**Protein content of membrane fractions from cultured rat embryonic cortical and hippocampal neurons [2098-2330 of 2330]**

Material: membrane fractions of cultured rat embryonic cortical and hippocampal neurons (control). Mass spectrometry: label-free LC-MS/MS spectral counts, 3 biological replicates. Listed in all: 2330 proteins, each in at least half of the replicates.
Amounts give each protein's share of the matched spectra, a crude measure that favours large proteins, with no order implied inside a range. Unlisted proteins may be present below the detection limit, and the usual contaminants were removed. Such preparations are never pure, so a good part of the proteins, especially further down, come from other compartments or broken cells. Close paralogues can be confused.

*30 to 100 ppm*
Symbol	Protein id	Protein	Annotated in
Aacs	Q9D2R0	Acetoacetyl-CoA synthetase	cytoplasm and cytosol
Abcb9	Q9JJ59	ABC-type oligopeptide transporter ABCB9	lysosome
Abhd17a	Q5XIJ5	Alpha/beta hydrolase domain-containing protein 17A	cell membrane and recycling endosome membrane
Ablim2	Q6KC51	Actin-binding LIM protein 2	cytoplasm
Acads	P15651	Short-chain specific acyl-CoA dehydrogenase, mitochondrial	mitochondrion
ADAM10	O14672	Disintegrin and metalloproteinase domain-containing protein 10	cell membrane and Golgi
Anapc5	A1L1K3	Anaphase-promoting complex subunit 5	nucleus and cytoplasm
APCS	P02743	Serum amyloid P-component	secreted
Arf2	P84082	ADP-ribosylation factor 2	Golgi
ARFIP1	P53367	Arfaptin-1	Golgi
Arxes1/Arxes2	C0HK79	Adipocyte-related X-chromosome expressed sequence 1	endoplasmic reticulum
Atg4b	A0A0G2QC33	Cysteine protease ATG4B	cytoplasm and cytosol
Atox1	O08997	Copper transport protein ATOX1	
Babam1	Q5XIJ6	BRISC and BRCA1-A complex member 1	cytoplasm and nucleus
Babam2	Q6P7Q1	BRISC and BRCA1-A complex member 2	cytoplasm and nucleus
Bcar1	Q63767	Breast cancer anti-estrogen resistance protein 1	cell junction and focal adhesion
Becn1	Q91XJ1	Beclin-1	cytoplasm and Golgi
Bloc1s1	D3ZKU7	Biogenesis of lysosome-related organelles complex 1 subunit 1	mitochondrion and cytoplasm
Calcoco1	Q66HR5	Calcium-binding and coiled-coil domain-containing protein 1	cytoplasm and nucleus
Camkk1	P97756	Calcium/calmodulin-dependent protein kinase kinase 1	cytoplasm and nucleus
Capn5	Q8R4C0	Calpain-5	
Carhsp1	Q9CR86	Calcium-regulated heat stable protein 1	cytoplasm and p-body
Cast	P27321	Calpastatin	
Cd151	Q9QZA6	CD151 antigen	cell membrane
Cd276	Q7TPB4	CD276 antigen	membrane
CDK5RAP3	Q96JB5	CDK5 regulatory subunit-associated protein 3	endoplasmic reticulum and cytoplasm
Chgb	O35314	Secretogranin-1	secreted
Chmp5	Q4QQV8	Charged multivesicular body protein 5	cytoplasm and cytosol
Chrm3	P08483	Muscarinic acetylcholine receptor M3	cell membrane and postsynaptic cell membrane
Clic4	Q9QYB1	Chloride intracellular channel protein 4	cytoplasm and cytoskeleton
Coq4	Q4FZU1	Ubiquinone biosynthesis protein COQ4 homolog, mitochondrial	mitochondrion
Cox14	Q5XFV8	Cytochrome c oxidase assembly protein COX14	mitochondrion
Cox7b	P80431	Cytochrome c oxidase subunit 7B, mitochondrial	mitochondrion
Cpne9	Q1RLL3	Copine-9	
Ctnnbl1	Q4V8K2	Beta-catenin-like protein 1	nucleus
Ctsl	P06797	Procathepsin L	lysosome and apical cell membrane
Cyb5d2	Q6AY62	Neuferricin	secreted
Ddx39a	Q5U216	ATP-dependent RNA helicase DDX39A	nucleus and cytoplasm
Dgkb	P49621	Diacylglycerol kinase beta	postsynaptic cell membrane and cell membrane
Dut	P70583	Deoxyuridine 5'-triphosphate nucleotidohydrolase	cytoplasm and nucleus
Eci2	Q5XIC0	Enoyl-CoA delta isomerase 2	peroxisome and mitochondrion
EIF3G	O75821	Eukaryotic translation initiation factor 3 subunit G	cytoplasm and nucleus
ELAVL2	Q12926	ELAV-like protein 2	
Emc10	Q6AYH6	ER membrane protein complex subunit 10	endoplasmic reticulum
Fads1	Q920L1	Acyl-CoA (8-3)-desaturase	endoplasmic reticulum and mitochondrion
Faf1	P54731	FAS-associated factor 1	nucleus
Fam136a	B0BN94	Protein FAM136A	
Fastkd2	Q5M7V7	FAST kinase domain-containing protein 2, mitochondrial	mitochondrion
Fer	P09760	Tyrosine-protein kinase Fer	cytoplasm and cytoskeleton
Ferry3	D4A770	FERRY endosomal RAB5 effector complex subunit 3	cytoplasm and early endosome
Fgf13	P70377	Fibroblast growth factor 13	cell projection and filopodium
Flrt2	D3ZTV3	Leucine-rich repeat transmembrane protein FLRT2	cell membrane and endoplasmic reticulum
Fn1	P04937	Fibronectin	secreted and extracellular space
FNTB	P49356	Protein farnesyltransferase subunit beta	
Fut8	Q6EV76	Alpha-(1,6)-fucosyltransferase	Golgi
G4	Q6MG51	Uncharacterized protein C6orf47 homolog	
G6pc3	Q6AZ83	Glucose-6-phosphatase 3	endoplasmic reticulum
Gclm	O09172	Glutamate--cysteine ligase regulatory subunit	
Gga3	A0A0G2JV04	ADP-ribosylation factor-binding protein GGA3	Golgi and endosome membrane
Gnpat	P98192	Dihydroxyacetone phosphate acyltransferase	peroxisome
Golph3	Q9CRA5	Golgi phosphoprotein 3	Golgi and mitochondrion
Gosr1	Q62931	Golgi SNAP receptor complex member 1	Golgi
Gpat3	Q4V8J4	Glycerol-3-phosphate acyltransferase 3	endoplasmic reticulum
Gpd1	O35077	Glycerol-3-phosphate dehydrogenase [NAD(+)], cytoplasmic	cytoplasm
Grid1	Q61627	Glutamate receptor ionotropic, delta-1	postsynaptic cell membrane
Gys1	A2RRU1	Glycogen [starch] synthase, muscle	
Hpcal1	P62748	Hippocalcin-like protein 1	membrane
Hspa14	Q6AYB4	Heat shock 70 kDa protein 14	cytoplasm and cytosol
Ica1	P97411	Islet cell autoantigen 1	cytoplasm and cytosol
Ip6k1	Q6PD10	Inositol hexakisphosphate kinase 1	cytoplasm and nucleus
Kcnc1	P15388	Voltage-gated potassium channel KCNC1	cell membrane and cell projection
Kcnip1	Q8R426	A-type potassium channel modulatory protein KCNIP1	cell membrane and cytoplasm
KCNJ3	P48549	G protein-activated inward rectifier potassium channel 1	membrane
Kcnk1	O08581	Potassium channel subfamily K member 1	cell membrane and recycling endosome
Kctd10	Q7TPL3	BTB/POZ domain-containing adapter for CUL3-mediated RhoA degradation protein 3	nucleus
Lamp5	Q5PPI4	Lysosome-associated membrane glycoprotein 5	cytoplasmic vesicle membrane and cell membrane
Lmf2	A1L1J9	Lipase maturation factor 2	endoplasmic reticulum
Lrfn2	Q460M5	Leucine-rich repeat and fibronectin type-III domain-containing protein 2	membrane and synapse
Lrrfip1	Q3UZ39	Leucine-rich repeat flightless-interacting protein 1	nucleus and cytoplasm
Lrrfip2	Q4V7E8	Leucine-rich repeat flightless-interacting protein 2	
Mbnl2	F2Z3T4	Muscleblind-like protein 2	nucleus and cytoplasm
Mcf2l	Q63406	Guanine nucleotide exchange factor DBS	cytoplasm and cell membrane
Mdga2	P60755	MAM domain-containing glycosylphosphatidylinositol anchor protein 2	cell membrane
MET	P08581	Hepatocyte growth factor receptor	membrane and secreted
Mff	Q4KM98	Mitochondrial fission factor	mitochondrion and peroxisome
Mipep	A6H611	Mitochondrial intermediate peptidase	mitochondrion
MMD	Q15546	Monocyte to macrophage differentiation factor	late endosome membrane and lysosome
Mmgt1	B5DF51	ER membrane protein complex subunit 5	endoplasmic reticulum and Golgi
Mrgpre	Q7TN40	Mas-related G-protein coupled receptor member E	cell membrane
Mrpl2	Q498T4	Large ribosomal subunit protein uL2m	mitochondrion
Mt-nd2	P11662	NADH-ubiquinone oxidoreductase chain 2	mitochondrion
Mtarc2	O88994	Mitochondrial amidoxime reducing component 2	mitochondrion and peroxisome
Ndfip1	Q5U2S1	NEDD4 family-interacting protein 1	endosome membrane and Golgi
Nlgn1	Q62765	Neuroligin-1	cell membrane and postsynaptic density
NOVA1	P51513	RNA-binding protein Nova-1	nucleus
Nptx1	P47971	Neuronal pentraxin-1	secreted and cytoplasmic vesicle
Nrn1	O08957	Neuritin	cell membrane and synapse
Nup35	Q68FY1	Nucleoporin NUP35	nucleus and nuclear pore complex
Nup85	Q4QQS8	Nuclear pore complex protein Nup85	nucleus and nuclear pore complex
Nup98	P49793	Nuclear pore complex protein Nup98-Nup96	nucleus and nuclear pore complex
Olfm1	O88998	Noelin	secreted and synapse
Olfm3	P63056	Noelin-3	secreted and synapse
Pars2	Q5M7W7	Probable proline--tRNA ligase, mitochondrial	mitochondrion
Pcna	P04961	Proliferating cell nuclear antigen	nucleus
Pecr	Q9WVK3	Peroxisomal trans-2-enoyl-CoA reductase	peroxisome
Pex3	Q9JJK4	Peroxisomal biogenesis factor 3	peroxisome
Pex5	Q2M2R8	Peroxisomal targeting signal 1 receptor	cytoplasm and cytosol
Pfkm	P47858	ATP-dependent 6-phosphofructokinase, muscle type	cytoplasm
Phf5a	P83870	PHD finger-like domain-containing protein 5A	nucleus
Pik3c3	O88763	Phosphatidylinositol 3-kinase catalytic subunit type 3	midbody and late endosome
Pkn1	P70268	Serine/threonine-protein kinase N1	cytoplasm and nucleus
Pla2g15	Q675A5	Lysosomal phospholipase A and acyltransferase	lysosome and secreted
Plrg1	Q922V4	Pleiotropic regulator 1	nucleus
Pnpo	O88794	Pyridoxine-5'-phosphate oxidase	
PPM1F	P49593	Protein phosphatase 1F	
Ppp1r2	P50411	Protein phosphatase inhibitor 2	
PPP4C	P60510	Serine/threonine-protein phosphatase 4 catalytic subunit	cytoplasm and nucleus
Prkaa1	P54645	5'-AMP-activated protein kinase catalytic subunit alpha-1	cytoplasm and nucleus
Prps2	P09330	Ribose-phosphate pyrophosphokinase 2	
Ptgr2	Q5BK81	Prostaglandin reductase 2	cytoplasm
Ptp4a2/Ptp4a1	O70274	Protein tyrosine phosphatase type IVA 2	cell membrane and early endosome
Purb	Q68A21	Transcriptional regulator protein Pur-beta	nucleus
Q642A4	Q642A4	UPF0598 protein C8orf82 homolog	
Rbm4b	Q64LC9	RNA-binding protein 4B	nucleus and nucleolus
Rimbp2	Q80U40	RIMS-binding protein 2	cell membrane and synapse
Rims2	Q9EQZ7	Regulating synaptic membrane exocytosis protein 2	synapse and synaptosome
Rit2	P70425	GTP-binding protein Rit2	nucleus and cell membrane
Robo1	O55005	Roundabout homolog 1	cell membrane and cell projection
Rras	D3Z8L7	Ras-related protein R-Ras	cell membrane
Scn3b	Q8BHK2	Sodium channel regulatory subunit beta-3	cell membrane
Selenow	P63300	Selenoprotein W	cytoplasm
Serpini1	O35684	Neuroserpin	secreted and cytoplasmic vesicle
Sidt2	D3ZEH5	SID1 transmembrane family member 2	lysosome and cell membrane
Slc25a42	P0C546	Mitochondrial coenzyme A transporter SLC25A42	mitochondrion
Slc2a8	Q9JJZ1	Solute carrier family 2, facilitated glucose transporter member 8	cell membrane and cytoplasmic vesicle membrane
SLC33A1	O00400	Acetyl-coenzyme A transporter 1	endoplasmic reticulum
Slc35f6	Q5RKH7	Solute carrier family 35 member F6	mitochondrion and lysosome
Snx5	B1H267	Sorting nexin-5	endosome and early endosome
Spg21	Q5XIC4	Maspardin	cytoplasm
Sppl2b	Q3TD49	Signal peptide peptidase-like 2B	cell membrane and Golgi
Stn1	Q6AYD2	CST complex subunit STN1	nucleus and chromosome
Syt4	P40749	Synaptotagmin-4	cytoplasmic vesicle and secretory vesicle
Tes	Q2LAP6	Testin	cytoplasm and cell junction
Tfb2m	Q5U2T7	Dimethyladenosine transferase 2, mitochondrial	mitochondrion
Tkfc	Q4KLZ6	Triokinase/FMN cyclase	
Tmem11	B0BN86	Transmembrane protein 11, mitochondrial	mitochondrion
Tmem165	P52875	Putative divalent cation/proton antiporter TMEM165	Golgi
Tmem177	Q4KM93	Transmembrane protein 177	mitochondrion
Tmlhe	Q91ZE0	Trimethyllysine dioxygenase, mitochondrial	mitochondrion
Tor1aip1	Q5PQX1	Torsin-1A-interacting protein 1	nucleus
TRAPPC13	A5PLN9	Trafficking protein particle complex subunit 13	
Trmu	B1WC37	Mitochondrial tRNA-specific 2-thiouridylase 1	mitochondrion
Tspan13	Q5FVL6	Tetraspanin-13	membrane
Ttl	Q9QXJ0	Tubulin--tyrosine ligase	
TUBG1/TUBG2	P23258	Tubulin gamma-1 chain	cytoplasm and cytoskeleton
UBE2G1	P62253	Ubiquitin-conjugating enzyme E2 G1	
UBTF	P17480	Nucleolar transcription factor 1	nucleus and nucleolus
Usp46	F1M625	Ubiquitin carboxyl-terminal hydrolase 46	cytoplasm
Uxs1	Q5PQX0	UDP-glucuronic acid decarboxylase 1	Golgi
Vamp1	Q63666	Vesicle-associated membrane protein 1	cytoplasmic vesicle and secretory vesicle
Vamp3	P63024	Vesicle-associated membrane protein 3	early endosome membrane and recycling endosome membrane
Vldlr	P98166	Very low-density lipoprotein receptor	membrane and clathrin-coated pit
Wdr18	Q499N3	WD repeat-containing protein 18	nucleus and nucleolus
Yipf3	Q6TUD4	Protein YIPF3	cell membrane and Golgi
Ythdc1	E9Q5K9	YTH domain-containing protein 1	nucleus

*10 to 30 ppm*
Gene name	Accession	Description	Annotated in
Aasdhppt	B2RYJ4	L-aminoadipate-semialdehyde dehydrogenase-phosphopantetheinyl transferase	cytoplasm and cytosol
Abcf3	Q66H39	ATP-binding cassette sub-family F member 3	
Adcy2	P26769	Adenylate cyclase type 2	membrane and cell membrane
Adissp	Q4KM45	Adipose-secreted signaling protein	secreted
Akap1	O08715	A-kinase anchor protein 1, mitochondrial	mitochondrion and endoplasmic reticulum
ARHGAP29	Q52LW3	Rho GTPase-activating protein 29	
Arl2bp	Q4V8C5	ADP-ribosylation factor-like protein 2-binding protein	cytoplasm and mitochondrion
Cacng2	O88602	Voltage-dependent calcium channel gamma-2 subunit	membrane and synapse
Cdc37l1	Q5XIC3	Hsp90 co-chaperone Cdc37-like 1	cytoplasm
Celsr2	Q9QYP2	Cadherin EGF LAG seven-pass G-type receptor 2	cell membrane
Chrm4	P08485	Muscarinic acetylcholine receptor M4	cell membrane and postsynaptic cell membrane
Cit	E9PSL7	Citron rho-interacting kinase	cytoplasm
CLCN4	P51793	H(+)/Cl(-) exchange transporter 4	early endosome membrane and late endosome membrane
Cnbp	P53996	CCHC-type zinc finger nucleic acid binding protein	nucleus and cytoplasm
Cpt2	P18886	Carnitine O-palmitoyltransferase 2, mitochondrial	mitochondrion
CTDNEP1	O95476	CTD nuclear envelope phosphatase 1	endoplasmic reticulum and nucleus
Dagla	Q5YLM1	Diacylglycerol lipase-alpha	cell membrane and cell projection
Desi1	Q4KM30	Desumoylating isopeptidase 1	cytoplasm and nucleus
Dlgap2	P97837	Disks large-associated protein 2	cell membrane and postsynaptic density
Dmac2	Q5I0I4	Distal membrane-arm assembly complex protein 2	mitochondrion
Dmac2l	Q5XIM4	ATP synthase subunit s, mitochondrial	mitochondrion
Dnajc16	Q5FVM7	DnaJ homolog subfamily C member 16	endoplasmic reticulum
Entpd6	Q3U0P5	Ectonucleoside triphosphate diphosphohydrolase 6	Golgi and secreted
ERBB2	P04626	Receptor tyrosine-protein kinase erbB-2	cell membrane and cell projection
Esyt1	Q3U7R1	Extended synaptotagmin-1	endoplasmic reticulum and cell membrane
Fcho2	D3ZYR1	F-BAR domain only protein 2	membrane and clathrin-coated pit
Fgfr1op2	Q6TA25	FGFR1 oncogene partner 2 homolog	cytoplasm
Gabrb1	P15431	Gamma-aminobutyric acid receptor subunit beta-1	postsynaptic cell membrane and cell membrane
HMGB2	P26583	High mobility group protein B2	nucleus and chromosome
KCNA6	P17658	Potassium voltage-gated channel subfamily A member 6	cell membrane
Kcnj6	P48542	G protein-activated inward rectifier potassium channel 2	membrane
Lbr	O08984	Delta(14)-sterol reductase LBR	nucleus and cytoplasm
Lias	Q5XIH4	Lipoyl synthase, mitochondrial	mitochondrion
Lrfn1	P0C7J6	Leucine-rich repeat and fibronectin type III domain-containing protein 1	membrane and synapse
Lrrn1	Q32Q07	Leucine-rich repeat neuronal protein 1	membrane
Lyrm9	B2RZD7	LYR motif-containing protein 9	
MFAP3L/MFAP3	O75121	Microfibrillar-associated protein 3-like	cell membrane and nucleus
MYO9B	Q13459	Unconventional myosin-IXb	cytoplasm and cell cortex
Ngly1	Q5XI55	Peptide-N(4)-(N-acetyl-beta-glucosaminyl)asparagine amidase	cytoplasm
Ntsr1	O88319	Neurotensin receptor type 1	cell membrane and membrane raft
NUMB	P49757	Protein numb homolog	cell membrane and endosome membrane
Nxf1	O88984	Nuclear RNA export factor 1	nucleus and nucleoplasm
OPHN1	O60890	Oligophrenin-1	postsynapse and presynapse
P11517	P11517	Hemoglobin subunit beta-2	
Pcsk1n	Q9QXU9	ProSAAS	secreted and Golgi
Pcyt1a/Pcyt1b	P19836	Choline-phosphate cytidylyltransferase A	cytoplasm and cytosol
PLPP3	O14495	Phospholipid phosphatase 3	cell membrane and basolateral cell membrane
Podxl	Q9WTQ2	Podocalyxin	apical cell membrane and cell projection
Ppat	P35433	Amidophosphoribosyltransferase	
Prorp	B5DF07	Mitochondrial ribonuclease P catalytic subunit	mitochondrion
Q5XII8	Q5XII8	Protein C1orf43 homolog	membrane and Golgi
Rab3d	Q63942	GTP-binding protein Rab-3D	cell membrane
Ric8b	Q80XE1	Chaperone Ric-8B	cytoplasm and cell cortex
Sh2b1	Q62985	SH2B adapter protein 1	cytoplasm and membrane
Slc27a1	P97849	Long-chain fatty acid transport protein 1	cell membrane and endomembrane system
Snx27	Q8K4V4	Sorting nexin-27	early endosome membrane and cytoplasm
SPTLC2	O15270	Serine palmitoyltransferase 2	endoplasmic reticulum
SUMO2	P61956	Small ubiquitin-related modifier 2	nucleus and pml body
Tmem19	Q6P726	Transmembrane protein 19	membrane
Tmem254	Q5U220	Transmembrane protein 254	membrane
Tpp1	O89023	Tripeptidyl-peptidase 1	lysosome and melanosome
Tppp3	Q5PPN5	Tubulin polymerization-promoting protein family member 3	cytoplasm and cytoskeleton
Trip12	F1LP64	E3 ubiquitin-protein ligase TRIP12	nucleus and nucleoplasm
Ttc9c	Q6P5P3	Tetratricopeptide repeat protein 9C	
Txn2	P97493	Thioredoxin, mitochondrial	mitochondrion
Txndc15	Q5BJT4	Thioredoxin domain-containing protein 15	cell projection and cilium membrane
Wnk1/Wnk4	P83741	Serine/threonine-protein kinase WNK1	cytoplasm and nucleus
Zfand2b	Q4KLG9	AN1-type zinc finger protein 2B	endoplasmic reticulum